## Homo sapiens Epididymis luminal protein 214 (HEL-214)

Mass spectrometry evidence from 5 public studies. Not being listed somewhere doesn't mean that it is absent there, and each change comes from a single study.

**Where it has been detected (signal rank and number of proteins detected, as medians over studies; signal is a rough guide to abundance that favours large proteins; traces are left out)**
vagina (microbial community with Homo sapiens) [rank 5 of 520 (1 study)]
macrophages [rank 160 of 3900 (1 study)]

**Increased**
formalin-fixed paraffin-embedded pancreas tissue from people; pancreatic ductal adenocarcinoma vs normal: 2.4× (n=9)

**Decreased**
colorectal adenocarcinoma tissue of colorectal cancer patients vs colonic mucosa of colorectal cancer patients; colorectal adenocarcinoma vs matched benign colonic mucosa: 1.5× (n=15)
human macrophages cultured on type I collagen; M2a vs M1 polarization, both in 2D culture: 3× (n=2)
skin biopsies of human volunteers and psoriasis patients; psoriatic lesional skin vs healthy skin: 2.5× (n=5)